purO, IMP cyclohydrolase, Methanococcus maripaludis [Q6LXN9]

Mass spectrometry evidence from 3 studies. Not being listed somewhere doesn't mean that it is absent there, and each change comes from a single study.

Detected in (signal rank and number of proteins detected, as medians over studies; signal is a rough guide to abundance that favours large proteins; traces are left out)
- cultured cells [#260 of 730 (3 studies, 220 to 410)]
- cultured cells (Methanococcus maripaludis with Desulfovibrio vulgaris) [#950 of 3000 (1 study)]

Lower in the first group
- HR2 coculture sample 1000 vs ancestral coculture, in syntrophic coculture of Methanococcus maripaludis and Desulfovibrio vulgaris: 1.6x (n=5)